## Glycine max nad7 – NADH dehydrogenase subunit 7 [M1FQK8]

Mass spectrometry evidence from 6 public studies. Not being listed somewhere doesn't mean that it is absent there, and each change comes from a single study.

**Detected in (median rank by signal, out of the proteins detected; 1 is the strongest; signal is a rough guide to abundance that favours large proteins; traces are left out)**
root: #600 of 5500 (1 study)
radicle: #980 of 3100 (1 study)
leaf: #1300 of 4500 (2 studies, 940 to 1600)
alternative protein food: #1900 of 4300 (1 study)
seed: #1800 of 3500 (1 study)